# AK1 (Adenylate kinase isoenzyme 1) in Homo sapiens (entries 1 to 279 of 1117)

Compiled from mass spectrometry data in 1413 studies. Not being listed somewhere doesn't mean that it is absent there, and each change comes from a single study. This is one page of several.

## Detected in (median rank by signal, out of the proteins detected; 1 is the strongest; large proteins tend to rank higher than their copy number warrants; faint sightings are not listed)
• right ventricle myocardium | #34 of 2600 (1 study)
• type 2 skeletal muscle fibers | #33 of 1900 (1 study)
• NCI-H660 cells | #75 of 9500 (1 study)
• motor cortex | #50 of 3000 (1 study)
• skeletal muscle | #44 of 2100 (17 studies, middle half 35 to 57)
• left atrium | #73 of 5300 (1 study)
• soleus muscle | #73 of 4700 (2 studies, 36 to 110)
• type 1 skeletal muscle fibers | #52 of 1900 (1 study)
• cultured adipocytes | #110 of 6000 (1 study)
• left ventricle myocardium | #73 of 2700 (3 studies, 65 to 1200)
• left ventricle | #100 of 5000 (5 studies, 74 to 320)
• skeletal muscle fibers | #69 of 2200 (7 studies, 29 to 540)
• muscle-tendon tissue | #89 of 3000 (1 study)
• synovial fibroblasts | #79 of 2200 (3 studies, 49 to 110)
• right atrium | #130 of 5200 (2 studies, 76 to 180)
• intervertebral disc | #70 of 1400 (1 study)
• reticulocytes | #65 of 1200 (1 study)
• cartilage chondrocytes | #110 of 3100 (1 study)
• red blood cells | #44 of 480 (8 studies, middle half 30 to 49)
• heart left ventricle | #120 of 3100 (5 studies, 89 to 340)
• medulloblastoma tumor | #200 of 8300 (1 study)
• differentiated neurons | #130 of 3200 (1 study)
• iPSC-derived dopaminergic neurons | #220 of 8800 (1 study)
• interventricular septum | #180 of 5400 (1 study)
• heart | #120 of 2400 (6 studies, 37 to 240)
• lymph node | #110 of 2000 (1 study)
• bone marrow reticulocytes | #100 of 1700 (1 study)
• iPSC-derived midbrain dopaminergic neurons | #210 of 6800 (2 studies, 160 to 260)
• dentate gyrus | #180 of 4900 (1 study)
• anterior lens capsule | #190 of 5500 (1 study)
• articular chondrocytes | #170 of 4000 (2 studies, 70 to 260)
• olfactory bulb | #150 of 3000 (2 studies, 130 to 160)
• meningioma | #91 of 1100 (3 studies, 73 to 570)
• SaOS-2 cells | #210 of 5400 (2 studies, 89 to 330)
• blood | #88 of 950 (3 studies, 27 to 130)
• skeletal muscle interstitial fluid | #58 of 380 (1 study)
• middle temporal gyrus | #170 of 3200 (1 study)
• infected red blood cells (Plasmodium falciparum with Homo sapiens) | #140 of 1900 (1 study)
• brainstem | #200 of 4000 (1 study)
• stem cell-derived islets | #220 of 4700 (1 study)
• retina | #210 of 4100 (2 studies, 160 to 260)
• sensorimotor cortex | #200 of 3200 (1 study)
• ReN-derived astrocytes | #170 of 2300 (1 study)
• 2-cell embryo | #280 of 6100 (1 study)
• neurons | #270 of 5800 (1 study)
• air-liquid interface bronchial epithelial cultures (Homo sapiens with Rhinovirus C) | #160 of 1900 (1 study)
• aortic valve | #220 of 3800 (1 study)
• germinal vesicle oocytes | #280 of 6000 (1 study)
• EA.hy926 cells | #330 of 7900 (2 studies, 250 to 400)
• dorsolateral prefrontal cortex | #200 of 2800 (1 study)
• temporal cortex | #270 of 4800 (2 studies, 220 to 320)
• infrarenal aorta | #190 of 2300 (1 study)
• entorhinal cortex | #270 of 4800 (1 study)
• cardiac organoids | #280 of 5200 (2 studies, 120 to 440)
• intestinal epithelial cell monolayers | #290 of 5500 (1 study)
• right atrial appendage | #250 of 3900 (1 study)
• cartilage | #110 of 620 (1 study)
• mitral valve | #190 of 1900 (2 studies, 180 to 200)
• meninges | #230 of 2800 (2 studies, 220 to 230)
• myocardium | #230 of 2800 (1 study)
• amygdala | #180 of 1700 (1 study)
• bone marrow stromal cells | #230 of 2800 (2 studies, 160 to 310)
• CA1 region of hippocampus | #330 of 5300 (1 study)
• brain | #300 of 4300 (6 studies, 160 to 530)
• nasal epithelium ALI culture | #300 of 4300 (1 study)
• stem cell-derived cardiomyocyte aggregates | #290 of 4000 (1 study)
• coronary artery endothelial cells | #290 of 3900 (4 studies, 210 to 680)
• perirhinal cortex | #330 of 4900 (1 study)
• HCC827 cells | #320 of 4500 (2 studies, 99 to 540)
• BT-474 cells | #360 of 5800 (4 studies, 270 to 1300)
• intervertebral disc (Homo sapiens with Mycobacterium tuberculosis) | #180 of 1400 (1 study)
• aortic smooth muscle cells | #350 of 5300 (1 study)
• hippocampus | #310 of 4100 (4 studies, 250 to 390)
• metastatic tumor | #220 of 2100 (1 study)
• glioblastoma tumor | #280 of 3100 (1 study)
• double-positive cells | #380 of 5800 (1 study)
• cerebral cortex | #340 of 4600 (6 studies, 250 to 530)
• thyroid gland | #320 of 4000 (3 studies, 160 to 330)
• jejunal enteroids | #420 of 6700 (1 study)
• cortical plate | #260 of 2600 (1 study)
• frontal cortex | #310 of 3500 (6 studies, 150 to 700)
• lung microvascular endothelial cells | #360 of 4600 (1 study)
• enteroids | #420 of 6300 (1 study)
• nasal epithelium ALI culture (Homo sapiens with Severe acute respiratory syndrome coronavirus 2) | #350 of 4300 (1 study)
• QH cells | #320 of 3500 (1 study)
• mural thrombus | #220 of 1700 (1 study)
• iPSC-derived astrocytes (Homo sapiens with JC polyomavirus) | #470 of 7600 (1 study)
• LS1034 cells | #480 of 7900 (1 study)
• colon submucosa/wall | #300 of 3000 (1 study)
• myoblasts (Homo sapiens with Zika virus) | #310 of 3300 (1 study)
• RKO cells | #410 of 5600 (8 studies, middle half 250 to 590)
• iPSC-derived neural stem cells (Homo sapiens with Dengue virus) | #210 of 1500 (1 study)
• ovary | #330 of 3600 (2 studies, 300 to 360)
• cerebellar white matter | #170 of 890 (1 study)
• lung alveoli | #230 of 1700 (1 study)
• sperm | #280 of 2600 (9 studies, middle half 160 to 460)
• honeycomb cyst airway | #330 of 3500 (1 study)
• LGG275 astrocytoma cells | #420 of 5300 (1 study)
• prostate tumor orthograft (Homo sapiens with Mus musculus) | #320 of 3000 (1 study)
• vertebra | #440 of 5700 (1 study)
• coronary artery | #180 of 880 (1 study)
• endothelial colony forming cells | #540 of 8300 (1 study)
• MDA-MB-436 cells | #240 of 1600 (1 study)
• adipocytes | #360 of 3700 (2 studies, 260 to 460)
• iPSC-derived neural stem cells | #230 of 1500 (1 study)
• brown adipocytes | #330 of 3100 (1 study)
• iPSC-derived neural stem cells (Homo sapiens with Zika virus) | #230 of 1500 (1 study)
• cortical neurons | #280 of 2200 (1 study)
• organotypic epidermis | #500 of 6700 (1 study)
• thoracic aorta | #510 of 6800 (1 study)
• occipital cortex | #380 of 3800 (1 study)
• cerebellum | #380 of 3700 (5 studies, 200 to 590)
• lung airway cells | #240 of 1500 (1 study)
• thyroid | #280 of 1900 (3 studies, 200 to 430)
• alveolar type 2 epithelial cells | #320 of 2600 (1 study)
• small airway | #320 of 2600 (1 study)
• induced neurons | #480 of 5900 (5 studies, 230 to 1900)
• medulloblastoma | #550 of 7700 (2 studies, 180 to 920)
• HMEC-1 cells | #370 of 3300 (1 study)
• cortical organoids | #440 of 4800 (5 studies, 350 to 610)
• temporal lobe | #390 of 3800 (1 study)
• adrenal medulla | #320 of 2400 (1 study)
• white matter | #290 of 2000 (6 studies, 130 to 560)
• pluripotent stem cell-derived neurons | #410 of 4100 (1 study)
• HEK293T cells (Homo sapiens with Severe acute respiratory syndrome coronavirus 2) | #470 of 5200 (1 study)
• parietal cortex | #400 of 3700 (1 study)
• glomeruli | #410 of 3800 (2 studies, 380 to 440)
• iPSC-derived endothelial cells | #540 of 6700 (1 study)
• blood outgrowth endothelial cells | #610 of 8300 (1 study)
• skin organoid epidermis | #560 of 7100 (1 study)
• pericytes (Homo sapiens with Severe acute respiratory syndrome coronavirus 2) | #540 of 6500 (1 study)
• thrombus | #280 of 1800 (2 studies, 200 to 370)
• low-grade serous ovarian carcinoma cell lines | #500 of 5500 (1 study)
• subcutaneous adipose tissue | #380 of 3100 (4 studies, 220 to 460)
• MFM223 and MDA-MB-231 cells | #570 of 6900 (1 study)
• spinal cord | #200 of 820 (1 study)
• pericytes (Homo sapiens with Human immunodeficiency virus 1 with Severe acute respiratory syndrome coronavirus 2) | #560 of 6500 (1 study)
• DU145 cells | #540 of 6200 (2 studies, 450 to 640)
• cerebellar cortex | #230 of 1100 (2 studies, 230 to 240)
• OKF6/TERT1 cells | #440 of 4100 (1 study)
• skull bone marrow | #460 of 4300 (1 study)
• lung endothelial cells | #640 of 8500 (1 study)
• SK-BR-3 cells | #530 of 5600 (3 studies, 390 to 1800)
• cardiac endothelial cells | #650 of 8400 (1 study)
• pancreatic β-like cell spheroids | #340 of 2400 (1 study)
• kidney endothelial cells | #650 of 8500 (1 study)
• pelvis | #520 of 5400 (1 study)
• high-grade glioma | #420 of 3500 (2 studies, 390 to 440)
• medulla oblongata | #380 of 2900 (1 study)
• blood platelets | #360 of 2600 (4 studies, 320 to 930)
• telencephalic organoids | #550 of 5900 (1 study)
• pancreatic islets | #500 of 4700 (3 studies, 420 to 720)
• spleen | #410 of 3200 (1 study)
• substantia nigra | #420 of 3200 (4 studies, 190 to 500)
• olfactory neuroepithelial cells | #400 of 2900 (1 study)
• U-87 MG cells | #630 of 7400 (3 studies, 590 to 1300)
• BE(2)-C cells | #550 of 5400 (2 studies, 520 to 570)
• outer annulus fibrosus | #290 of 1500 (1 study)
• HUVEC | #580 of 6000 (7 studies, 270 to 1000)
• OECM-1 cells | #610 of 6700 (1 study)
• subplate | #220 of 830 (1 study)
• pancreatic neuroendocrine neoplasm | #630 of 7000 (1 study)
• cardiac microtissue | #430 of 3300 (1 study)
• NB1 cells | #690 of 8300 (2 studies, 260 to 1100)
• cerebral organoids | #560 of 5400 (9 studies, middle half 440 to 780)
• bone marrow mesenchymal stem cells | #480 of 4000 (3 studies, 430 to 1700)
• pelvis bone marrow | #570 of 5500 (1 study)
• Huh7 xenograft tumor (Homo sapiens with Mus musculus) | #510 of 4400 (1 study)
• LM3 cells | #570 of 5300 (1 study)
• carotid artery | #360 of 2200 (1 study)
• lung | #430 of 3100 (11 studies, middle half 220 to 860)
• LX-2 cells | #670 of 7300 (2 studies, 660 to 680)
• platelets | #440 of 3100 (7 studies, 240 to 540)
• KM12C cells | #650 of 6800 (1 study)
• drain fluid | #300 of 1500 (1 study)
• dental pulp stem cells | #520 of 4400 (1 study)
• HCC1937 cells | #510 of 4100 (1 study)
• tear fluid | #420 of 2700 (6 studies, 350 to 610)
• bone marrow mesenchymal stromal cells | #560 of 4800 (2 studies, 190 to 930)
• blastocyst | #620 of 5800 (1 study)
• bronchoalveolar lavage fluid | #350 of 1800 (5 studies, 160 to 1100)
• vertebra bone marrow | #610 of 5400 (1 study)
• SCaBER cells | #610 of 5400 (1 study)
• skin fibroblasts | #510 of 3800 (9 studies, middle half 440 to 580)
• GAMG cells | #690 of 7000 (2 studies, 340 to 1000)
• kidney tubules | #590 of 5000 (1 study)
• MD55A3 cells | #730 of 7700 (1 study)
• bile | #380 of 2000 (2 studies, 270 to 480)
• bone marrow stromal stem cells | #510 of 3700 (1 study)
• myoblasts | #430 of 2700 (2 studies, 340 to 520)
• LS180 cells | #880 of 11000 (1 study)
• iPSC-derived astrocytes | #700 of 6800 (4 studies, 270 to 750)
• Huh1 cells | #660 of 5900 (2 studies, 540 to 770)
• skull | #560 of 4200 (2 studies, 320 to 800)
• OE19 cells | #490 of 3200 (1 study)
• bone marrow mesenchymal progenitor cells | #510 of 3500 (1 study)
• PNT1A cells | #630 of 5300 (1 study)
• synovial membrane | #720 of 7000 (1 study)
• inner annulus fibrosus | #270 of 970 (1 study)
• premotor cortex | #530 of 3700 (1 study)
• sural nerve | #260 of 920 (1 study)
• skeletal muscle myotubes | #510 of 3400 (2 studies, 500 to 520)
• SK-N-BE(2)-C cells | #600 of 4700 (1 study)
• HCA2 fibroblasts | #390 of 2000 (1 study)
• coronary artery smooth muscle cells | #530 of 3600 (2 studies, 500 to 560)
• HFF-1 cells | #600 of 4700 (4 studies, 300 to 1200)
• Hs68 cells | #300 of 1200 (1 study)
• H1299 cells | #750 of 7300 (3 studies, 360 to 1100)
• oral squamous cell carcinoma | #590 of 4600 (1 study)
• dermal fibroblasts | #640 of 5300 (10 studies, middle half 410 to 1000)
• peripheral nerve | #190 of 450 (1 study)
• brain microvascular endothelial cells | #620 of 4900 (5 studies, 520 to 960)
• epithelium overlying fibroblastic foci | #450 of 2500 (1 study)
• iPSC-derived myoblasts | #680 of 5700 (1 study)
• NUGC cells | #430 of 2200 (1 study)
• LNCaP cells | #640 of 5000 (8 studies, middle half 440 to 1100)
• lung adenocarcinoma cells | #680 of 5600 (3 studies, 270 to 1100)
• IMR-90 cells | #790 of 7500 (1 study)
• AC16 cells | #740 of 6500 (2 studies, 660 to 810)
• teratoma | #540 of 3400 (1 study)
• primary hepatocytes | #640 of 4900 (3 studies, 550 to 880)
• epidermis of skin equivalent | #550 of 3700 (1 study)
• aortic endothelial cells | #720 of 6100 (2 studies, 590 to 850)
• alveoli | #340 of 1400 (1 study)
• pancreatic stroma | #410 of 2000 (1 study)
• carotid atherosclerotic plaque | #510 of 3000 (2 studies, 320 to 690)
• seminal plasma | #260 of 780 (1 study)
• neural retina | #260 of 810 (1 study)
• melanoma | #800 of 7300 (3 studies, 590 to 850)
• upper respiratory tract swabs (Homo sapiens with Severe acute respiratory syndrome coronavirus 2) | #330 of 1200 (1 study)
• GSC456 glioblastoma stem cells | #790 of 7000 (1 study)
• iPSC-derived neurons | #780 of 6800 (6 studies, 180 to 2500)
• epithelial cells | #510 of 2900 (1 study)
• myotubes | #480 of 2500 (3 studies, 320 to 620)
• testis | #590 of 3900 (2 studies, 490 to 700)
• liver endothelial cells | #880 of 8400 (1 study)
• AGS cells | #700 of 5300 (3 studies, 610 to 810)
• striatum | #280 of 840 (1 study)
• SK-OV-3 cells | #560 of 3400 (6 studies, 110 to 1100)
• ovarian tumor | #830 of 7300 (3 studies, 670 to 1300)
• occipital artery | #630 of 4200 (1 study)
• LS174T cells | #670 of 4700 (2 studies, 600 to 730)
• choroid plexus organoids | #770 of 6300 (1 study)
• Purkinje cells | #570 of 3400 (1 study)
• visceral adipose tissue | #460 of 2300 (3 studies, 450 to 650)
• myospheres | #490 of 2500 (1 study)
• pancreatic tumor | #890 of 8200 (2 studies, 630 to 1200)
• femoral artery | #600 of 3600 (1 study)
• H441 cells | #860 of 7600 (3 studies, 650 to 1600)
• WI-38 cells | #500 of 2500 (1 study)
• PeTa cells | #600 of 3700 (1 study)
• BEAS-2B cells | #500 of 2500 (3 studies, 420 to 740)
• prefrontal cortex | #400 of 1600 (3 studies, 220 to 740)
• colorectal cancer organoids | #680 of 4600 (4 studies, 310 to 1200)
• breast | #650 of 4200 (4 studies, 550 to 960)
• luminal progenitor cells | #770 of 5800 (1 study)
• Ishikawa cells | #740 of 5400 (2 studies)
• differentiated neural progenitor cells | #780 of 5900 (1 study)
• testicular peritubular cells | #510 of 2600 (2 studies, 380 to 640)
• anus | #510 of 2600 (1 study)
• chronic lymphocytic leukemia cells | #630 of 3800 (3 studies, 420 to 1900)
• HepaRG cells | #480 of 2200 (3 studies, 420 to 710)
• WaGa cells (Homo sapiens with Merkel cell polyomavirus) | #660 of 4200 (1 study)
• brain endothelial cells | #940 of 8500 (1 study)
• olfactory mucosa | #590 of 3300 (1 study)
• DKFZ-BT66 cells | #770 of 5700 (1 study)
• SK-N-SH cells (Homo sapiens with Severe acute respiratory syndrome coronavirus 2) | #700 of 4600 (1 study)
• podocytes | #530 of 2700 (2 studies, 360 to 710)
• limbal epithelial stem cells | #660 of 4100 (1 study)
• semen | #370 of 1300 (2 studies, 240 to 500)
• IGROV1 cells | #750 of 5200 (1 study)
• sonicate fluid | #450 of 1900 (2 studies, 380 to 520)
• KCNR cells | #970 of 8700 (1 study)
• granulosa cells | #660 of 4000 (4 studies, 530 to 1100)
• adrenal gland | #840 of 6300 (3 studies, 440 to 920)
• MAST109 cells | #990 of 8700 (1 study)
• H1975 cells | #590 of 3000 (1 study)
• uterine fluid | #530 of 2400 (1 study)
• NIH:OVCAR-3 cells | #750 of 4900 (1 study)